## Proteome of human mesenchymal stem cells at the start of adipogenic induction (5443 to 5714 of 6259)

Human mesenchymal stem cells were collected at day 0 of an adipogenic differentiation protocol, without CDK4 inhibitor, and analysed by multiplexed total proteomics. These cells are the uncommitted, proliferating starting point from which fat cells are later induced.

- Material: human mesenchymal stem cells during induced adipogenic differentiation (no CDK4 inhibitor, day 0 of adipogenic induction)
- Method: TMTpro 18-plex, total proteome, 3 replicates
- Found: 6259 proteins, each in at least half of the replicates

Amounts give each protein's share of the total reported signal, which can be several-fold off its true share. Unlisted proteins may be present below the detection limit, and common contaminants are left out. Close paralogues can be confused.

| Gene | Accession | Description | Abundance (ppm) |
| --- | --- | --- | --- |
| LRCH2 | Q5VUJ6 | Leucine-rich repeat and calponin homology domain-containing protein 2 | 19 |
| CILP | O75339 | Cartilage intermediate layer protein 1 | 19 |
| AFTPH | Q6ULP2 | Aftiphilin | 19 |
| CNOT10 | Q9H9A5 | CCR4-NOT transcription complex subunit 10 | 19 |
| ZNG1B | Q8IUF1 | Zinc-regulated GTPase metalloprotein activator 1B | 19 |
| MGRN1 | O60291 | E3 ubiquitin-protein ligase MGRN1 | 19 |
| DTWD1 | Q8N5C7 | tRNA-uridine aminocarboxypropyltransferase 1 | 19 |
| VAMP2 | P63027 | Vesicle-associated membrane protein 2 | 19 |
| PIK3CD | O00329 | Phosphatidylinositol 4,5-bisphosphate 3-kinase catalytic subunit delta isoform | 19 |
| SUDS3 | Q9H7L9 | Sin3 histone deacetylase corepressor complex component SDS3 | 19 |
| DENND1A | Q8TEH3 | DENN domain-containing protein 1A | 19 |
| FADS1 | O60427 | Acyl-CoA (8-3)-desaturase | 19 |
| C19orf25 | Q9UFG5 | UPF0449 protein C19orf25 | 19 |
| ANKRD27 | Q96NW4 | Ankyrin repeat domain-containing protein 27 | 19 |
| RAP1B | P61224 | Ras-related protein Rap-1b | 19 |
| DTX2 | Q86UW9 | Probable E3 ubiquitin-protein ligase DTX2 | 19 |
| EYS | Q5T1H1 | Protein eyes shut homolog | 19 |
| ZBTB1 | Q9Y2K1 | Zinc finger and BTB domain-containing protein 1 | 19 |
| ZBTB7A | O95365 | Zinc finger and BTB domain-containing protein 7A | 19 |
| TMT1A | Q9H8H3 | Thiol S-methyltransferase TMT1A | 19 |
| PIH1D1 | Q9NWS0 | PIH1 domain-containing protein 1 | 19 |
| SCRN2 | Q96FV2 | Secernin-2 | 19 |
| NAALADL2 | Q58DX5 | Inactive N-acetylated-alpha-linked acidic dipeptidase-like protein 2 | 19 |
| CIP2A | Q8TCG1 | Protein CIP2A | 19 |
| DCLK2 | Q8N568 | Serine/threonine-protein kinase DCLK2 | 19 |
| PARS2 | Q7L3T8 | Probable proline--tRNA ligase, mitochondrial | 19 |
| OSGEPL1 | Q9H4B0 | tRNA N6-adenosine threonylcarbamoyltransferase, mitochondrial | 19 |
| NFYA | P23511 | Nuclear transcription factor Y subunit alpha | 19 |
| GFM2 | Q969S9 | Ribosome-releasing factor 2, mitochondrial | 19 |
| CARHSP1 | Q9Y2V2 | Calcium-regulated heat-stable protein 1 | 19 |
| RABAC1 | Q9UI14 | Prenylated Rab acceptor protein 1 | 19 |
| ZMYND11 | Q15326 | Zinc finger MYND domain-containing protein 11 | 19 |
| ARMH3 | Q5T2E6 | Armadillo-like helical domain-containing protein 3 | 19 |
| WDR47 | O94967 | WD repeat-containing protein 47 | 19 |
| DGKH | Q86XP1 | Diacylglycerol kinase eta | 19 |
| CYP27A1 | Q02318 | Sterol 26-hydroxylase, mitochondrial | 19 |
| IFT56 | A0AVF1 | Intraflagellar transport protein 56 | 19 |
| RPP30 | P78346 | Ribonuclease P protein subunit p30 | 19 |
| DOHH | Q9BU89 | Deoxyhypusine hydroxylase | 19 |
| RASSF3 | Q86WH2 | Ras association domain-containing protein 3 | 19 |
| PHF12 | Q96QT6 | PHD finger protein 12 | 19 |
| SEPTIN5 | Q99719 | Septin-5 | 18 |
| SELENOW | P63302 | Selenoprotein W | 18 |
| ATG4B | Q9Y4P1 | Cysteine protease ATG4B | 18 |
| SMIM26 | A0A096LP01 | Small integral membrane protein 26 | 18 |
| ACTG1 | P63261 | Actin, cytoplasmic 2 | 18 |
| OLFML2B | Q68BL8 | Olfactomedin-like protein 2B | 18 |
| UBN1 | Q9NPG3 | Ubinuclein-1 | 18 |
| MOCS3 | O95396 | Adenylyltransferase and sulfurtransferase MOCS3 | 18 |
| ABCB8 | Q9NUT2 | Mitochondrial potassium channel ATP-binding subunit | 18 |
| CMPK2 | Q5EBM0 | UMP-CMP kinase 2, mitochondrial | 18 |
| FADS2 | O95864 | Acyl-CoA 6-desaturase | 18 |
| INSR | P06213 | Insulin receptor | 18 |
| POP5 | Q969H6 | Ribonuclease P/MRP protein subunit POP5 | 18 |
| CCDC134 | Q9H6E4 | Coiled-coil domain-containing protein 134 | 18 |
| PCDHGB7 | Q9Y5F8 | Protocadherin gamma-B7 | 18 |
| ATP2B3 | Q16720 | Plasma membrane calcium-transporting ATPase 3 | 18 |
| SLC25A46 | Q96AG3 | Mitochondrial outer membrane protein SLC25A46 | 18 |
| SAXO4 | Q7Z5V6 | Stabilizer of axonemal microtubules 4 | 18 |
| MID1IP1 | Q9NPA3 | Mid1-interacting protein 1 | 18 |
| RAB3D | O95716 | Ras-related protein Rab-3D | 18 |
| GAMT | Q14353 | Guanidinoacetate N-methyltransferase | 18 |
| PIPSL | A2A3N6 | Putative PIP5K1A and PSMD4-like protein | 18 |
| ZNF654 | Q8IZM8 | Zinc finger protein 654 | 18 |
| SEMA5A | Q13591 | Semaphorin-5A | 18 |
| PPIL2 | Q13356 | RING-type E3 ubiquitin-protein ligase PPIL2 | 18 |
| SMARCD2 | Q92925 | SWI/SNF-related matrix-associated actin-dependent regulator of chromatin subfamily D member 2 | 18 |
| ANKZF1 | Q9H8Y5 | tRNA endonuclease ANKZF1 | 18 |
| CRLF1 | O75462 | Cytokine receptor-like factor 1 | 18 |
| MTRR | Q9UBK8 | Methionine synthase reductase | 18 |
| THBS3 | P49746 | Thrombospondin-3 | 18 |
| PTPN9 | P43378 | Tyrosine-protein phosphatase non-receptor type 9 | 18 |
| B3GNT2 | Q9NY97 | N-acetyllactosaminide beta-1,3-N-acetylglucosaminyltransferase 2 | 18 |
| FRMD8 | Q9BZ67 | FERM domain-containing protein 8 | 18 |
| TUT4 | Q5TAX3 | Terminal uridylyltransferase 4 | 18 |
| BLOC1S6 | Q9UL45 | Biogenesis of lysosome-related organelles complex 1 subunit 6 | 18 |
| COQ5 | Q5HYK3 | 2-methoxy-6-polyprenyl-1,4-benzoquinol methylase, mitochondrial | 18 |
| GLRX5 | Q86SX6 | Glutaredoxin-related protein 5, mitochondrial | 18 |
| KIF1A | Q12756 | Kinesin-like protein KIF1A | 18 |
| NUBPL | Q8TB37 | Iron-sulfur cluster transfer protein NUBPL | 18 |
| LYSMD1 | Q96S90 | LysM and putative peptidoglycan-binding domain-containing protein 1 | 18 |
| PIEZO1 | Q92508 | Piezo-type mechanosensitive ion channel component 1 | 18 |
| LHPP | Q9H008 | Phospholysine phosphohistidine inorganic pyrophosphate phosphatase | 18 |
| STK25 | O00506 | Serine/threonine-protein kinase 25 | 17 |
| MRTFA | Q969V6 | Myocardin-related transcription factor A | 17 |
| RALB | P11234 | Ras-related protein Ral-B | 17 |
| BBS9 | Q3SYG4 | Protein PTHB1 | 17 |
| EXOC6 | Q8TAG9 | Exocyst complex component 6 | 17 |
| TRAPPC5 | Q8IUR0 | Trafficking protein particle complex subunit 5 | 17 |
| KLHDC4 | Q8TBB5 | Kelch domain-containing protein 4 | 17 |
| IRAK1 | P51617 | Interleukin-1 receptor-associated kinase 1 | 17 |
| SEPHS2 | Q99611 | Selenide, water dikinase 2 | 17 |
| ATP9A | O75110 | Probable phospholipid-transporting ATPase IIA | 17 |
| TLE1 | Q04724 | Transducin-like enhancer protein 1 | 17 |
| SYVN1 | Q86TM6 | E3 ubiquitin-protein ligase synoviolin | 17 |
| CNRIP1 | Q96F85 | CB1 cannabinoid receptor-interacting protein 1 | 17 |
| PCDHGA4 | Q9Y5G9 | Protocadherin gamma-A4 | 17 |
| UXT | Q9UBK9 | Protein UXT | 17 |
| PRPF40B | Q6NWY9 | Pre-mRNA-processing factor 40 homolog B | 17 |
| AMDHD2 | Q9Y303 | N-acetylglucosamine-6-phosphate deacetylase | 17 |
| C1orf52 | Q8N6N3 | UPF0690 protein C1orf52 | 17 |
| SHKBP1 | Q8TBC3 | SH3KBP1-binding protein 1 | 17 |
| CEP152 | O94986 | Centrosomal protein of 152 kDa | 17 |
| MPST | P25325 | 3-mercaptopyruvate sulfurtransferase | 17 |
| CHURC1 | Q8WUH1 | Protein Churchill | 17 |
| GAS2L1 | Q99501 | GAS2-like protein 1 | 17 |
| RABL6 | Q3YEC7 | Rab-like protein 6 | 17 |
| ST7 | Q9NRC1 | Suppressor of tumorigenicity 7 protein | 17 |
| TUT1 | Q9H6E5 | Speckle targeted PIP5K1A-regulated poly(A) polymerase | 17 |
| FEZ2 | Q9UHY8 | Fasciculation and elongation protein zeta-2 | 17 |
| TRUB1 | Q8WWH5 | Pseudouridylate synthase TRUB1 | 17 |
| SNAPIN | O95295 | SNARE-associated protein Snapin | 17 |
| EXOSC2 | Q13868 | Exosome complex component RRP4 | 17 |
| LCMT1 | Q9UIC8 | Leucine carboxyl methyltransferase 1 | 17 |
| PRIM2 | P49643 | DNA primase large subunit | 17 |
| MSI2 | Q96DH6 | RNA-binding protein Musashi homolog 2 | 17 |
| HERC5 | Q9UII4 | E3 ISG15--protein ligase HERC5 | 17 |
| PLCD3 | Q8N3E9 | 1-phosphatidylinositol 4,5-bisphosphate phosphodiesterase delta-3 | 17 |
| SPATA18 | Q8TC71 | Mitochondria-eating protein | 17 |
| CDK17 | Q00537 | Cyclin-dependent kinase 17 | 17 |
| TRAF7 | Q6Q0C0 | E3 ubiquitin-protein ligase TRAF7 | 17 |
| AKTIP | Q9H8T0 | AKT-interacting protein | 17 |
| TOR1B | O14657 | Torsin-1B | 17 |
| CCN2 | P29279 | CCN family member 2 | 17 |
| BTRC | Q9Y297 | F-box/WD repeat-containing protein 1A | 17 |
| SCOC | Q9UIL1 | Short coiled-coil protein | 17 |
| BRD7 | Q9NPI1 | Bromodomain-containing protein 7 | 17 |
| EPHB3 | P54753 | Ephrin type-B receptor 3 | 17 |
| POLG | P54098 | DNA polymerase subunit gamma-1 | 17 |
| SNRPB | P14678 | Small nuclear ribonucleoprotein-associated proteins B and B' | 17 |
| COA6 | Q5JTJ3 | Cytochrome c oxidase assembly factor 6 homolog | 17 |
| HEG1 | Q9ULI3 | Protein HEG homolog 1 | 17 |
| ADGRL4 | Q9HBW9 | Adhesion G protein-coupled receptor L4 | 17 |
| CA12 | O43570 | Carbonic anhydrase 12 | 17 |
| TMEM167A | Q8TBQ9 | Protein kish-A | 17 |
| RNF146 | Q9NTX7 | E3 ubiquitin-protein ligase RNF146 | 17 |
| FGD4 | Q96M96 | FYVE, RhoGEF and PH domain-containing protein 4 | 17 |
| RBM4 | Q9BWF3 | RNA-binding protein 4 | 16 |
| HECW1 | Q76N89 | E3 ubiquitin-protein ligase HECW1 | 16 |
| STK17B | O94768 | Serine/threonine-protein kinase 17B | 16 |
| CHKA | P35790 | Choline kinase alpha | 16 |
| MGMT | P16455 | Methylated-DNA--protein-cysteine methyltransferase | 16 |
| BECN1 | Q14457 | Beclin-1 | 16 |
| OXSM | Q9NWU1 | 3-oxoacyl-[acyl-carrier-protein] synthase, mitochondrial | 16 |
| ERGIC2 | Q96RQ1 | Endoplasmic reticulum-Golgi intermediate compartment protein 2 | 16 |
| OSBPL11 | Q9BXB4 | Oxysterol-binding protein-related protein 11 | 16 |
| EGFL7 | Q9UHF1 | Epidermal growth factor-like protein 7 | 16 |
| BCL2L12 | Q9HB09 | Bcl-2-like protein 12 | 16 |
| MTG2 | Q9H4K7 | Mitochondrial ribosome-associated GTPase 2 | 16 |
| SLC12A9 | Q9BXP2 | Solute carrier family 12 member 9 | 16 |
| EED | O75530 | Polycomb protein EED | 16 |
| TRIM8 | Q9BZR9 | E3 ubiquitin-protein ligase TRIM8 | 16 |
| ASAP3 | Q8TDY4 | Arf-GAP with SH3 domain, ANK repeat and PH domain-containing protein 3 | 16 |
| CASP2 | P42575 | Caspase-2 | 16 |
| HGH1 | Q9BTY7 | Protein HGH1 homolog | 16 |
| DCUN1D1 | Q96GG9 | DCN1-like protein 1 | 16 |
| ARV1 | Q9H2C2 | Protein ARV1 | 16 |
| MTRF1 | O75570 | Peptide chain release factor 1, mitochondrial | 16 |
| ADCY3 | O60266 | Adenylate cyclase type 3 | 16 |
| SIMC1 | Q8NDZ2 | SUMO-interacting motif-containing protein 1 | 16 |
| DBR1 | Q9UK59 | Lariat debranching enzyme | 16 |
| AXIN1 | O15169 | Axin-1 | 16 |
| RNLS | Q5VYX0 | Renalase | 16 |
| ACAP3 | Q96P50 | Arf-GAP with coiled-coil, ANK repeat and PH domain-containing protein 3 | 16 |
| HSP90AA5P | Q58FG0 | Putative heat shock protein HSP 90-alpha A5 | 16 |
| QRSL1 | Q9H0R6 | Glutamyl-tRNA(Gln) amidotransferase subunit A, mitochondrial | 16 |
| ADAMTS12 | P58397 | A disintegrin and metalloproteinase with thrombospondin motifs 12 | 16 |
| C3orf38 | Q5JPI3 | Uncharacterized protein C3orf38 | 16 |
| CAPN11 | Q9UMQ6 | Calpain-11 | 16 |
| SH3GLB2 | Q9NR46 | Endophilin-B2 | 16 |
| ERN1 | O75460 | Serine/threonine-protein kinase/endoribonuclease IRE1 | 16 |
| TRMO | Q9BU70 | tRNA (adenine(37)-N6)-methyltransferase | 16 |
| CHD1L | Q86WJ1 | Chromodomain-helicase-DNA-binding protein 1-like | 16 |
| MCC | P23508 | Colorectal mutant cancer protein | 16 |
| SH2B1 | Q9NRF2 | SH2B adapter protein 1 | 16 |
| AGO1 | Q9UL18 | Protein argonaute-1 | 16 |
| ERAL1 | O75616 | GTPase Era, mitochondrial | 16 |
| PRC1 | O43663 | Protein regulator of cytokinesis 1 | 16 |
| ZNF845 | Q96IR2 | Zinc finger protein 845 | 16 |
| PTPRS | Q13332 | Receptor-type tyrosine-protein phosphatase S | 16 |
| ABCC9 | O60706 | ATP-binding cassette sub-family C member 9 | 16 |
| ASXL2 | Q76L83 | Putative Polycomb group protein ASXL2 | 16 |
| PIGK | Q92643 | GPI-anchor transamidase | 16 |
| KRAS | P01116 | GTPase KRas | 16 |
| PPIL3 | Q9H2H8 | Peptidyl-prolyl cis-trans isomerase-like 3 | 16 |
| TBC1D16 | Q8TBP0 | TBC1 domain family member 16 | 16 |
| SURF1 | Q15526 | Surfeit locus protein 1 | 16 |
| TAF4B | Q92750 | Transcription initiation factor TFIID subunit 4B | 15 |
| COMP | P49747 | Cartilage oligomeric matrix protein | 15 |
| ADGRV1 | Q8WXG9 | Adhesion G-protein coupled receptor V1 | 15 |
| MGAT1 | P26572 | Alpha-1,3-mannosyl-glycoprotein 2-beta-N-acetylglucosaminyltransferase | 15 |
| MSL1 | Q68DK7 | Male-specific lethal 1 homolog | 15 |
| ZNF277 | Q9NRM2 | Zinc finger protein 277 | 15 |
| NDUFV3 | P56181 | NADH dehydrogenase [ubiquinone] flavoprotein 3, mitochondrial | 15 |
| PNPLA4 | P41247 | Patatin-like phospholipase domain-containing protein 4 | 15 |
| FAM8A1 | Q9UBU6 | Protein FAM8A1 | 15 |
| PCDHB13 | Q9Y5F0 | Protocadherin beta-13 | 15 |
| MMGT1 | Q8N4V1 | ER membrane protein complex subunit 5 | 15 |
| EEF1AKMT1 | Q8WVE0 | EEF1A lysine methyltransferase 1 | 15 |
| NECAP1 | Q8NC96 | Adaptin ear-binding coat-associated protein 1 | 15 |
| TRIM65 | Q6PJ69 | E3 ubiquitin-protein ligase TRIM65 | 15 |
| TMX4 | Q9H1E5 | Thioredoxin-related transmembrane protein 4 | 15 |
| ANKRD52 | Q8NB46 | Serine/threonine-protein phosphatase 6 regulatory ankyrin repeat subunit C | 15 |
| EIF1B | O60739 | Eukaryotic translation initiation factor 1b | 15 |
| DGKI | O75912 | Diacylglycerol kinase iota | 15 |
| TMEM126B | Q8IUX1 | Complex I assembly factor TMEM126B, mitochondrial | 15 |
| NIP7 | Q9Y221 | 60S ribosome subunit biogenesis protein NIP7 homolog | 15 |
| SUZ12 | Q15022 | Polycomb protein SUZ12 | 15 |
| BORCS5 | Q969J3 | BLOC-1-related complex subunit 5 | 15 |
| GNB1 | P62873 | Guanine nucleotide-binding protein G(I)/G(S)/G(T) subunit beta-1 | 15 |
| SLC20A1 | Q8WUM9 | Sodium-dependent phosphate transporter 1 | 15 |
| C6orf89 | Q6UWU4 | Bombesin receptor-activated protein C6orf89 | 15 |
| TINF2 | Q9BSI4 | TERF1-interacting nuclear factor 2 | 15 |
| TPRN | Q4KMQ1 | Taperin | 15 |
| KIF3C | O14782 | Kinesin-like protein KIF3C | 15 |
| KDM5A | P29375 | Lysine-specific demethylase 5A | 15 |
| SHTN1 | A0MZ66 | Shootin-1 | 15 |
| SYPL1 | Q16563 | Synaptophysin-like protein 1 | 15 |
| PDK1 | Q15118 | [Pyruvate dehydrogenase (acetyl-transferring)] kinase isozyme 1, mitochondrial | 15 |
| EVC | P57679 | EvC complex member EVC | 15 |
| ACTB | P60709 | Actin, cytoplasmic 1 | 15 |
| BRIP1 | Q9BX63 | Fanconi anemia group J protein | 15 |
| EPN2 | O95208 | Epsin-2 | 15 |
| PDE8A | O60658 | High affinity cAMP-specific and IBMX-insensitive 3',5'-cyclic phosphodiesterase 8A | 15 |
| BTN3A1 | O00481 | Butyrophilin subfamily 3 member A1 | 15 |
| USP35 | Q9P2H5 | Ubiquitin carboxyl-terminal hydrolase 35 | 15 |
| ACTR1B | P42025 | Beta-centractin | 15 |
| ABCC3 | O15438 | ATP-binding cassette sub-family C member 3 | 15 |
| MTFR1L | Q9H019 | Mitochondrial fission regulator 1-like | 15 |
| SPICE1 | Q8N0Z3 | Spindle and centriole-associated protein 1 | 15 |
| NUDT16L1 | Q9BRJ7 | Tudor-interacting repair regulator protein | 15 |
| KLHL5 | Q96PQ7 | Kelch-like protein 5 | 15 |
| SCARA3 | Q6AZY7 | Scavenger receptor class A member 3 | 15 |
| GAN | Q9H2C0 | Gigaxonin | 15 |
| SMARCD1 | Q96GM5 | SWI/SNF-related matrix-associated actin-dependent regulator of chromatin subfamily D member 1 | 15 |
| LATS1 | O95835 | Serine/threonine-protein kinase LATS1 | 15 |
| OVCA2 | Q8WZ82 | Esterase OVCA2 | 15 |
| PLEKHA3 | Q9HB20 | Pleckstrin homology domain-containing family A member 3 | 14 |
| RCL1 | Q9Y2P8 | RNA 3'-terminal phosphate cyclase-like protein | 14 |
| GTF2H2 | Q13888 | General transcription factor IIH subunit 2 | 14 |
| NRP2 | O60462 | Neuropilin-2 | 14 |
| PPIP5K1 | Q6PFW1 | Inositol hexakisphosphate and diphosphoinositol-pentakisphosphate kinase 1 | 14 |
| PPIC | P45877 | Peptidyl-prolyl cis-trans isomerase C | 14 |
| DUS3L | Q96G46 | tRNA-dihydrouridine(47) synthase [NAD(P)(+)]-like | 14 |
| RAB27B | O00194 | Ras-related protein Rab-27B | 14 |
| TBC1D24 | Q9ULP9 | TBC1 domain family member 24 | 14 |
| SPATA20 | Q8TB22 | Spermatogenesis-associated protein 20 | 14 |
| MOCS2 | O96007 | Molybdopterin synthase catalytic subunit | 14 |
| MPDU1 | O75352 | Mannose-P-dolichol utilization defect 1 protein | 14 |
| RALGAPB | Q86X10 | Ral GTPase-activating protein subunit beta | 14 |
| PYGM | P11217 | Glycogen phosphorylase, muscle form | 14 |
| CGREF1 | Q99674 | Cell growth regulator with EF hand domain protein 1 | 14 |
| ZDHHC4 | Q9NPG8 | Palmitoyltransferase ZDHHC4 | 14 |
| OGFOD3 | Q6PK18 | 2-oxoglutarate and iron-dependent oxygenase domain-containing protein 3 | 14 |
| COMMD6 | Q7Z4G1 | COMM domain-containing protein 6 | 14 |
| NDC1 | Q9BTX1 | Nucleoporin NDC1 | 14 |
| RAB12 | Q6IQ22 | Ras-related protein Rab-12 | 14 |
| ATP10D | Q9P241 | Phospholipid-transporting ATPase VD | 14 |
| CTNNA3 | Q9UI47 | Catenin alpha-3 | 14 |
| TSPYL1 | Q9H0U9 | Testis-specific Y-encoded-like protein 1 | 14 |
| FADD | Q13158 | FAS-associated death domain protein | 14 |
| SUOX | P51687 | Sulfite oxidase, mitochondrial | 14 |
| OXNAD1 | Q96HP4 | Oxidoreductase NAD-binding domain-containing protein 1 | 14 |
| ING2 | Q9H160 | Inhibitor of growth protein 2 | 14 |
| GPN3 | Q9UHW5 | GPN-loop GTPase 3 | 14 |
| MT1M | Q8N339 | Metallothionein-1M | 14 |
| BNIP2 | Q12982 | BCL2/adenovirus E1B 19 kDa protein-interacting protein 2 | 14 |
| CEP83 | Q9Y592 | Centrosomal protein of 83 kDa | 14 |
| LIN9 | Q5TKA1 | Protein lin-9 homolog | 14 |
| PABPC3 | Q9H361 | Polyadenylate-binding protein 3 | 14 |
| IBA57 | Q5T440 | Iron-sulfur cluster assembly factor IBA57, mitochondrial | 14 |
| LRRN4CL | Q8ND94 | LRRN4 C-terminal-like protein | 14 |